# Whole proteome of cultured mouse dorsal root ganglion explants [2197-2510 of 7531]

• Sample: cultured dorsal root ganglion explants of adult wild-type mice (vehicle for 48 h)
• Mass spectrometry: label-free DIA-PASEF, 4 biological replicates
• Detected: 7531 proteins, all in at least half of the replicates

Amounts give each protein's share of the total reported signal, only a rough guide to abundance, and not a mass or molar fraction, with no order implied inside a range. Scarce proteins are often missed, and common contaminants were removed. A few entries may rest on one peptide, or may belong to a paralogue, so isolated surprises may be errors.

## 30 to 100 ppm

| Gene | Accession | Name |
| --- | --- | --- |
| Abhd14b | Q8VCR7 | Putative protein-lysine deacylase ABHD14B |
| Abraxas2 | Q3TCJ1 | BRISC complex subunit Abraxas 2 |
| Actr10 | Q9QZB7 | Actin-related protein 10 |
| Adcyap1 | O70176 | Pituitary adenylate cyclase-activating polypeptide |
| Agrn | A2ASQ1 | Agrin |
| Ak2 | Q9WTP6 | Adenylate kinase 2, mitochondrial |
| Ampd3 | O08739 | AMP deaminase 3 |
| Anapc2 | Q8BZQ7 | Anaphase-promoting complex subunit 2 |
| Ank3 | G5E8K5 | Ankyrin-3 |
| Ap1s2 | Q9DB50 | AP-1 complex subunit sigma-2 |
| Apeh | Q8R146 | Acylamino-acid-releasing enzyme |
| Arfgef1 | G3X9K3 | Brefeldin A-inhibited guanine nucleotide-exchange protein 1 |
| Arfgef2 | A2A5R2 | Brefeldin A-inhibited guanine nucleotide-exchange protein 2 |
| Arglu1 | Q3UL36 | Arginine and glutamate-rich protein 1 |
| Armc1 | Q9D7A8 | Armadillo repeat-containing protein 1 |
| Arvcf | P98203 | Splicing regulator ARVCF |
| Astn2 | Q80Z10 | Astrotactin-2 |
| Atg4b | Q8BGE6 | Cysteine protease ATG4B |
| Atg7 | Q9D906 | Ubiquitin-like modifier-activating enzyme ATG7 |
| Atox1 | O08997 | Copper transport protein ATOX1 |
| Atp2b2 | Q9R0K7 | Plasma membrane calcium-transporting ATPase 2 |
| Bax | Q07813 | Apoptosis regulator BAX |
| Bphl | Q8R164 | Serine hydrolase BPHL |
| Cad | B2RQC6 | Multifunctional protein CAD |
| Camk1 | Q91YS8 | Calcium/calmodulin-dependent protein kinase type 1 |
| Cbx3 | P23198 | Chromobox protein homolog 3 |
| Cc2d1b | Q8BRN9 | Coiled-coil and C2 domain-containing protein 1B |
| Ccar2 | Q8VDP4 | Cell cycle and apoptosis regulator protein 2 |
| Ccdc124 | Q9D8X2 | Coiled-coil domain-containing protein 124 |
| Cd2bp2 | Q9CWK3 | CD2 antigen cytoplasmic tail-binding protein 2 |
| Cd59a | O55186 | CD59A glycoprotein |
| Cdk5rap3 | Q99LM2 | CDK5 regulatory subunit-associated protein 3 |
| Cenpv | Q9CXS4 | Centromere protein V |
| Chtop | Q9CY57 | Chromatin target of PRMT1 protein |
| Clasp1 | Q80TV8 | CLIP-associating protein 1 |
| Clint1 | Q99KN9 | Clathrin interactor 1 |
| Cnpy3 | Q9DAU1 | Protein canopy homolog 3 |
| Cntnap2 | Q9CPW0 | Contactin-associated protein-like 2 |
| Coasy | Q9DBL7 | Bifunctional coenzyme A synthase |
| Cog2 | Q921L5 | Conserved oligomeric Golgi complex subunit 2 |
| Cops7a | Q9CZ04 | COP9 signalosome complex subunit 7a |
| Cpd | O89001 | Carboxypeptidase D |
| Cplx2 | P84086 | Complexin-2 |
| Crbn | Q8C7D2 | Protein cereblon |
| Ctsc | P97821 | Dipeptidyl peptidase 1 |
| Cyrib | Q921M7 | CYFIP-related Rac1 interactor B |
| Dars2 | Q8BIP0 | Aspartate--tRNA ligase, mitochondrial |
| Dctn5 | Q9QZB9 | Dynactin subunit 5 |
| Dctn6 | Q9WUB4 | Dynactin subunit 6 |
| Ddi2 | A2ADY9 | Protein DDI1 homolog 2 |
| Ddx46 | Q569Z5 | Probable ATP-dependent RNA helicase DDX46 |
| Dek | Q7TNV0 | Protein DEK |
| Dhrs7b | Q99J47 | Dehydrogenase/reductase SDR family member 7B |
| Dhx30 | Q99PU8 | ATP-dependent RNA helicase DHX30 |
| Diablo | Q9JIQ3 | Diablo IAP-binding mitochondrial protein |
| Dipk1b | Q99ML4 | Divergent protein kinase domain 1B |
| Dlg1 | Q811D0 | Disks large homolog 1 |
| Dnajc11 | Q5U458 | DnaJ homolog subfamily C member 11 |
| Dnajc7 | Q9QYI3 | DnaJ homolog subfamily C member 7 |
| Dnajc8 | Q6NZB0 | DnaJ homolog subfamily C member 8 |
| Dock7 | Q8R1A4 | Dedicator of cytokinesis protein 7 |
| Dpm1 | O70152 | Dolichol-phosphate mannosyltransferase subunit 1 |
| Dpp10 | Q6NXK7 | Inactive dipeptidyl peptidase 10 |
| Dtna | Q9D2N4 | Dystrobrevin alpha |
| Ece1 | Q4PZA2 | Endothelin-converting enzyme 1 |
| Echdc1 | Q9D9V3 | Ethylmalonyl-CoA decarboxylase |
| Ecpas | Q6PDI5 | Proteasome adapter and scaffold protein ECM29 |
| Ecsit | Q9QZH6 | Evolutionarily conserved signaling intermediate in Toll pathway, mitochondrial |
| Edf1 | Q9JMG1 | Endothelial differentiation-related factor 1 |
| Elovl5 | Q8BHI7 | Very long chain fatty acid elongase 5 |
| Elp1 | Q7TT37 | Elongator complex protein 1 |
| Emc4 | Q9CZX9 | ER membrane protein complex subunit 4 |
| Enah | Q03173 | Protein enabled homolog |
| Enpep | P16406 | Glutamyl aminopeptidase |
| Eppk1 | Q8R0W0 | Epiplakin |
| Erg28 | Q9ERY9 | Ergosterol biosynthetic protein 28 homolog |
| Ergic3 | Q9CQE7 | Endoplasmic reticulum-Golgi intermediate compartment protein 3 |
| Erh | P84089 | Enhancer of rudimentary homolog |
| Eri3 | Q8C460 | ERI1 exoribonuclease 3 |
| Esyt2 | Q3TZZ7 | Extended synaptotagmin-2 |
| Faim | Q9WUD8 | Fas apoptotic inhibitory molecule 1 |
| Fam131b | Q3TY60 | Protein FAM131B |
| Fam98b | Q80VD1 | Protein FAM98B |
| Fbp2 | P70695 | Fructose-1,6-bisphosphatase isozyme 2 |
| Fcgr1 | P26151 | High affinity immunoglobulin gamma Fc receptor I |
| Fmo2 | Q8K2I3 | Dimethylaniline monooxygenase [N-oxide-forming] 2 |
| Fntb | Q8K2I1 | Protein farnesyltransferase subunit beta |
| Fundc2 | Q9D6K8 | FUN14 domain-containing protein 2 |
| Fut8 | Q9WTS2 | Alpha-(1,6)-fucosyltransferase |
| Gan | Q8CA72 | Gigaxonin |
| Gatb | Q99JT1 | Glutamyl-tRNA(Gln) amidotransferase subunit B, mitochondrial |
| Gbe1 | Q9D6Y9 | 1,4-alpha-glucan-branching enzyme |
| Gcat | O88986 | 2-amino-3-ketobutyrate coenzyme A ligase, mitochondrial |
| Gfus | P23591 | GDP-L-fucose synthase |
| Glce | Q9EPS3 | D-glucuronyl C5-epimerase |
| Gmppb | Q8BTZ7 | Mannose-1-phosphate guanylyltransferase catalytic subunit beta |
| Gnpat | P98192 | Dihydroxyacetone phosphate acyltransferase |
| Gnpda2 | Q9CRC9 | Glucosamine-6-phosphate deaminase 2 |
| Golph3 | Q9CRA5 | Golgi phosphoprotein 3 |
| Gpaa1 | Q9WTK3 | GPI-anchor transamidase component GPAA1 |
| Grhpr | Q91Z53 | Glyoxylate reductase/hydroxypyruvate reductase |
| Gspt1 | Q8R050 | Eukaryotic peptide chain release factor GTP-binding subunit ERF3A |
| Gtpbp4 | Q99ME9 | GTP-binding protein 4 |
| Gyg1 | Q9R062 | Glycogenin-1 |
| H3c1 | P68433 | Histone H3.1 |
| H6pd | Q8CFX1 | GDH/6PGL endoplasmic bifunctional protein |
| Hacd2 | Q9D3B1 | Very-long-chain (3R)-3-hydroxyacyl-CoA dehydratase 2 |
| Hdac6 | Q9Z2V5 | Protein deacetylase HDAC6 |
| Hdgfl2 | Q3UMU9 | Hepatoma-derived growth factor-related protein 2 |
| Heatr5b | Q8C547 | HEAT repeat-containing protein 5B |
| Hhatl | Q9D1G3 | Protein-cysteine N-palmitoyltransferase HHAT-like protein |
| Hmox1 | P14901 | Heme oxygenase 1 |
| Hook3 | Q8BUK6 | Protein Hook homolog 3 |
| Hspa1l | P16627 | Heat shock 70 kDa protein 1-like |
| Htra2 | Q9JIY5 | Serine protease HTRA2, mitochondrial |
| Iah1 | Q9DB29 | Isoamyl acetate-hydrolyzing esterase 1 homolog |
| Ifit1 | Q64282 | Antiviral innate immune response effector IFIT1 |
| Igbp1 | Q61249 | Immunoglobulin-binding protein 1 |
| Iglon5 | Q8HW98 | IgLON family member 5 |
| Ikbip | Q9DBZ1 | Inhibitor of nuclear factor kappa-B kinase-interacting protein |
| Impdh1 | P50096 | Inosine-5'-monophosphate dehydrogenase 1 |
| Itga1 | Q3V3R4 | Integrin alpha-1 |
| Itpa | Q9D892 | Inosine triphosphate pyrophosphatase |
| Jagn1 | Q5XKN4 | Protein jagunal homolog 1 |
| Kbtbd11 | Q8BNW9 | Kelch repeat and BTB domain-containing protein 11 |
| Kcna1 | P16388 | Potassium voltage-gated channel subfamily A member 1 |
| Kctd16 | Q5DTY9 | BTB/POZ domain-containing protein KCTD16 |
| Kras | P32883 | GTPase KRas |
| Lactb2 | Q99KR3 | Endoribonuclease LACTB2 |
| Large1 | Q9Z1M7 | Xylosyl- and glucuronyltransferase LARGE1 |
| Larp4 | Q8BWW4 | La-related protein 4 |
| Lbr | Q3U9G9 | Delta(14)-sterol reductase LBR |
| Leo1 | Q5XJE5 | RNA polymerase-associated protein LEO1 |
| Lmf1 | Q3U3R4 | Lipase maturation factor 1 |
| Lrp1 | Q91ZX7 | Prolow-density lipoprotein receptor-related protein 1 |
| Lrsam1 | Q80ZI6 | E3 ubiquitin-protein ligase LRSAM1 |
| Mal2 | Q8BI08 | Protein MAL2 |
| Maob | Q8BW75 | Amine oxidase [flavin-containing] B |
| Map2 | P20357 | Microtubule-associated protein 2 |
| Mapk9 | Q9WTU6 | Mitogen-activated protein kinase 9 |
| Mbnl1 | Q9JKP5 | Muscleblind-like protein 1 |
| Mboat2 | Q8R3I2 | Membrane-bound glycerophospholipid O-acyltransferase 2 |
| Mcm3ap | Q9WUU9 | Germinal-center associated nuclear protein |
| Metap1 | Q8BP48 | Methionine aminopeptidase 1 |
| Mfge8 | P21956 | Lactadherin |
| Micu3 | Q9CTY5 | Calcium uptake protein 3, mitochondrial |
| Mios | Q8VE19 | GATOR2 complex protein MIOS |
| Mob1a | Q921Y0 | MOB kinase activator 1A |
| Mob2 | Q8VI63 | MOB kinase activator 2 |
| Mpi | Q924M7 | Mannose-6-phosphate isomerase |
| Mrc1 | Q61830 | Macrophage mannose receptor 1 |
| Mrpl23 | O35972 | Large ribosomal subunit protein uL23m |
| Mrpl24 | Q9CQ06 | Large ribosomal subunit protein uL24m |
| Mrpl40 | Q9Z2Q5 | Large ribosomal subunit protein mL40 |
| Mrps22 | Q9CXW2 | Small ribosomal subunit protein mS22 |
| Mrps31 | Q61733 | Small ribosomal subunit protein mS31 |
| Mrrf | Q9D6S7 | Ribosome-recycling factor, mitochondrial |
| Msrb2 | Q78J03 | Methionine-R-sulfoxide reductase B2, mitochondrial |
| Mtcl1 | Q3UHU5 | Microtubule cross-linking factor 1 |
| Mthfd2l | D3YZG8 | Bifunctional methylenetetrahydrofolate dehydrogenase/cyclohydrolase 2, mitochondrial |
| Mtmr9 | Q9Z2D0 | Myotubularin-related protein 9 |
| Mtx1 | P47802 | Metaxin-1 |
| Mydgf | Q9CPT4 | Myeloid-derived growth factor |
| Naa50 | Q6PGB6 | N-alpha-acetyltransferase 50 |
| Naprt | Q8CC86 | Nicotinate phosphoribosyltransferase |
| Ncald | Q91X97 | Neurocalcin-delta |
| Ndufaf3 | Q9JKL4 | NADH dehydrogenase [ubiquinone] 1 alpha subcomplex assembly factor 3 |
| Ndufv3 | Q8BK30 | NADH dehydrogenase [ubiquinone] flavoprotein 3, mitochondrial |
| Nenf | Q9CQ45 | Neudesin |
| Nf2 | P46662 | Merlin |
| Nmi | O35309 | N-myc-interactor |
| Nnt | Q61941 | NAD(P) transhydrogenase, mitochondrial |
| Nolc1 | E9Q5C9 | Nucleolar and coiled-body phosphoprotein 1 |
| P2rx7 | Q9Z1M0 | P2X purinoceptor 7 |
| Paip2 | Q9D6V8 | Polyadenylate-binding protein-interacting protein 2 |
| Pak2 | Q8CIN4 | Serine/threonine-protein kinase PAK 2 |
| Paqr9 | Q6TCG2 | Membrane progesterone receptor epsilon |
| Pcbp4 | P57724 | Poly(rC)-binding protein 4 |
| Pdlim5 | Q8CI51 | PDZ and LIM domain protein 5 |
| Pea15 | Q62048 | Astrocytic phosphoprotein PEA-15 |
| Pepd | Q11136 | Xaa-Pro dipeptidase |
| Pgap1 | Q3UUQ7 | GPI inositol-deacylase |
| Phlda3 | Q9WV95 | Pleckstrin homology-like domain family A member 3 |
| Phyhip | Q8K0S0 | Phytanoyl-CoA hydroxylase-interacting protein |
| Pigt | Q8BXQ2 | GPI-anchor transamidase component PIGT |
| Pip4k2b | Q80XI4 | Phosphatidylinositol 5-phosphate 4-kinase type-2 beta |
| Pip5k1c | O70161 | Phosphatidylinositol 4-phosphate 5-kinase type-1 gamma |
| Pla2g7 | Q60963 | Platelet-activating factor acetylhydrolase |
| Plat | P11214 | Tissue-type plasminogen activator |
| Plod3 | Q9R0E1 | Multifunctional procollagen lysine hydroxylase and glycosyltransferase LH3 |
| Pmm1 | O35621 | Phosphomannomutase 1 |
| Pmm2 | Q9Z2M7 | Phosphomannomutase 2 |
| Pmpca | Q9DC61 | Mitochondrial-processing peptidase subunit alpha |
| Pmpcb | Q9CXT8 | Mitochondrial-processing peptidase subunit beta |
| Pnpla8 | Q8K1N1 | Calcium-independent phospholipase A2-gamma |
| Poldip2 | Q91VA6 | Polymerase delta-interacting protein 2 |
| Ppif | Q99KR7 | Peptidyl-prolyl cis-trans isomerase F, mitochondrial |
| Ppm1g | Q61074 | Protein phosphatase 1G |
| Ppp1r13l | Q5I1X5 | RelA-associated inhibitor |
| Ppp1r8 | Q8R3G1 | Nuclear inhibitor of protein phosphatase 1 |
| Ppp2r5e | Q61151 | Serine/threonine-protein phosphatase 2A 56 kDa regulatory subunit epsilon isoform |
| Prex1 | Q69ZK0 | Phosphatidylinositol 3,4,5-trisphosphate-dependent Rac exchanger 1 protein |
| Prnp | P04925 | Major prion protein |
| Prrc1 | Q3UPH1 | Protein PRRC1 |
| Psmb9 | Psmb9 |  |
| Psmd9 | Q9CR00 | 26S proteasome non-ATPase regulatory subunit 9 |
| Psme3 | P61290 | Proteasome activator complex subunit 3 |
| Ptdss2 | Q9Z1X2 | Phosphatidylserine synthase 2 |
| Ptpn23 | Q6PB44 | Tyrosine-protein phosphatase non-receptor type 23 |
| Pym1 | Q8CHP5 | Partner of Y14 and mago |
| Rab8a | P55258 | Ras-related protein Rab-8A |
| Rabac1 | Q9Z0S9 | Prenylated Rab acceptor protein 1 |
| Rabep1 | O35551 | Rab GTPase-binding effector protein 1 |
| Rabl3 | Q9D4V7 | Rab-like protein 3 |
| Ralb | Q9JIW9 | Ras-related protein Ral-B |
| Ranbp2 | Q9ERU9 | E3 SUMO-protein ligase RanBP2 |
| Rap2a | Q80ZJ1 | Ras-related protein Rap-2a |
| Rbbp4 | Q60972 | Histone-binding protein RBBP4 |
| Rbm17 | Q8JZX4 | Splicing factor 45 |
| Rbm8a | Q9CWZ3 | RNA-binding protein 8A |
| Rbms1 | Q91W59 | RNA-binding motif, single-stranded-interacting protein 1 |
| Rcc1 | Q8VE37 | Regulator of chromosome condensation |
| Rgs3 | Q9DC04 | Regulator of G-protein signaling 3 |
| Rpl39 | P62892 | Large ribosomal subunit protein eL39 |
| Rps6ka1 | P18653 | Ribosomal protein S6 kinase alpha-1 |
| Rrs1 | Q9CYH6 | Ribosome biogenesis regulatory protein homolog |
| RtcA | Q9D7H3 | RNA 3'-terminal phosphate cyclase |
| Rtn4ip1 | Q924D0 | NAD(P)H oxidoreductase RTN4IP1, mitochondrial |
| Rufy2 | Q8R4C2 | RUN and FYVE domain-containing protein 2 |
| S100a1 | P56565 | Protein S100-A1 |
| Safb | D3YXK2 | Scaffold attachment factor B1 |
| Saraf | Q8R3Q0 | Store-operated calcium entry-associated regulatory factor |
| Scamp1 | Q8K021 | Secretory carrier-associated membrane protein 1 |
| Sdr39u1 | Q5M8N4 | Epimerase family protein SDR39U1 |
| Sec23b | Q9D662 | Protein transport protein Sec23B |
| Selenbp1 | P17563 | Methanethiol oxidase |
| Sepsecs | Q6P6M7 | O-phosphoseryl-tRNA(Sec) selenium transferase |
| Serinc1 | Q9QZI8 | Serine incorporator 1 |
| Serpina3n | Q91WP6 | Serine protease inhibitor A3N |
| Serpine2 | Q07235 | Glia-derived nexin |
| Setd7 | Q8VHL1 | Histone-lysine N-methyltransferase SETD7 |
| Sf3a1 | Q8K4Z5 | Splicing factor 3A subunit 1 |
| Sft2d2 | Q8VD57 | Vesicle transport protein SFT2B |
| Sfxn5 | Q925N0 | Sideroflexin-5 |
| Sgce | O70258 | Epsilon-sarcoglycan |
| Shfl | Q8CAK3 | Shiftless antiviral inhibitor of ribosomal frameshifting protein homolog |
| Slc30a9 | Q5IRJ6 | Proton-coupled zinc antiporter SLC30A9, mitochondrial |
| Slc66a2 | Q80XM9 | Solute carrier family 66 member 2 |
| Slk | O54988 | STE20-like serine/threonine-protein kinase |
| Sltm | Q8CH25 | SAFB-like transcription modulator |
| Smap | Q9R0P4 | Small acidic protein |
| Smarce1 | O54941 | SWI/SNF-related matrix-associated actin-dependent regulator of chromatin subfamily E member 1 |
| Smndc1 | Q8BGT7 | Survival of motor neuron-related-splicing factor 30 |
| Snap47 | Q8R570 | Synaptosomal-associated protein 47 |
| Snrpb2 | Q9CQI7 | U2 small nuclear ribonucleoprotein B'' |
| Snx27 | Q3UHD6 | Sorting nexin-27 |
| Snx5 | Q9D8U8 | Sorting nexin-5 |
| Srp14 | P16254 | Signal recognition particle 14 kDa protein |
| Srpra | Q9DBG7 | Signal recognition particle receptor subunit alpha |
| Srxn1 | Q9D975 | Sulfiredoxin-1 |
| Stat1 | P42225 | Signal transducer and activator of transcription 1 |
| Stim1 | P70302 | Stromal interaction molecule 1 |
| Strn4 | P58404 | Striatin-4 |
| Sts | P50427 | Steryl-sulfatase |
| Sun2 | Q8BJS4 | SUN domain-containing protein 2 |
| Surf1 | P09925 | Surfeit locus protein 1 |
| Sync | Q9EPM5 | Syncoilin |
| Synj2bp | Q9D6K5 | Synaptojanin-2-binding protein |
| Syt1 | P46096 | Synaptotagmin-1 |
| Syt11 | Q9R0N3 | Synaptotagmin-11 |
| Syt2 | P46097 | Synaptotagmin-2 |
| Tagln | P37804 | Transgelin |
| Tbc1d17 | Q8BYH7 | TBC1 domain family member 17 |
| Tbca | P48428 | Tubulin-specific chaperone A |
| Tfb1m | Q8JZM0 | Dimethyladenosine transferase 1, mitochondrial |
| Thumpd1 | Q99J36 | THUMP domain-containing protein 1 |
| Tial1 | P70318 | Nucleolysin TIAR |
| Tigar | Q8BZA9 | Fructose-2,6-bisphosphatase TIGAR |
| Timm13 | P62075 | Mitochondrial import inner membrane translocase subunit Tim13 |
| Tjp1 | P39447 | Tight junction protein 1 |
| Tm7sf2 | Q71KT5 | Delta(14)-sterol reductase TM7SF2 |
| Tmem11 | Q8BK08 | Transmembrane protein 11, mitochondrial |
| Tmem35a | Q9D328 | Novel acetylcholine receptor chaperone |
| Tmod3 | Q9JHJ0 | Tropomodulin-3 |
| Tmtc1 | Q3UV71 | Protein O-mannosyl-transferase TMTC1 |
| Tnpo1 | Q8BFY9 | Transportin-1 |
| Tom1 | O88746 | Target of Myb1 membrane trafficking protein |
| Tpbgl | Q8C013 | Trophoblast glycoprotein-like |
| Tpm2 | P58774 | Tropomyosin beta chain |
| Trappc13 | Q3TIR1 | Trafficking protein particle complex subunit 13 |
| Trappc6b | Q9D289 | Trafficking protein particle complex subunit 6B |
| Trnt1 | Q8K1J6 | CCA tRNA nucleotidyltransferase 1, mitochondrial |
| Tspan7 | Q62283 | Tetraspanin-7 |
| Ttc1 | Q91Z38 | Tetratricopeptide repeat protein 1 |
| Txnrd2 | Q9JLT4 | Thioredoxin reductase 2, mitochondrial |
| Uaca | Q8CGB3 | Uveal autoantigen with coiled-coil domains and ankyrin repeats |
| Ubap2l | Q80X50 | Ubiquitin-associated protein 2-like |
| Ube2i | P63280 | SUMO-conjugating enzyme UBC9 |
| Ube2o | Q6ZPJ3 | (E3-independent) E2 ubiquitin-conjugating enzyme UBE2O |
| Ube3a | O08759 | Ubiquitin-protein ligase E3A |
| Ubl5 | Q9EPV8 | Ubiquitin-like protein 5 |
| Ubxn2b | Q0KL01 | UBX domain-containing protein 2B |
| Ufc1 | Q9CR09 | Ubiquitin-fold modifier-conjugating enzyme 1 |
| Vps18 | Q8R307 | Vacuolar protein sorting-associated protein 18 homolog |
| Vps25 | Q9CQ80 | Vacuolar protein-sorting-associated protein 25 |
| Vps26c | O35075 | Vacuolar protein sorting-associated protein 26C |
| Vwa8 | Q8CC88 | von Willebrand factor A domain-containing protein 8 |
| Wasf2 | Q8BH43 | Actin-binding protein WASF2 |
| Wasl | Q91YD9 | Actin nucleation-promoting factor WASL |
| Wfs1 | P56695 | Wolframin |
| Xpnpep1 | Q6P1B1 | Xaa-Pro aminopeptidase 1 |
| Xpo7 | Q9EPK7 | Exportin-7 |
| Yipf4 | Q8C407 | Protein YIPF4 |
| Zdhhc17 | Q80TN5 | Palmitoyltransferase ZDHHC17 |